## LOC_Os11g07470 – Expressed protein in Oryza sativa

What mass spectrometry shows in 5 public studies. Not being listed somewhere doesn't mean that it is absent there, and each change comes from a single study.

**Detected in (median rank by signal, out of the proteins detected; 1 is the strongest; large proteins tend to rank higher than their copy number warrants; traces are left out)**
  cultured cells [no. 650 of 1900 (1 study)]
  leaf (Oryza sativa with Magnaporthe oryzae) [no. 740 of 2300 (1 study)]
  leaf [no. 1700 of 7700 (4 studies, 1100 to 4900)]
  seed [no. 2600 of 6000 (1 study)]

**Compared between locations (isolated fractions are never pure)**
  seed vs leaf [Oryza sativa]: 2.1× lower (n=3)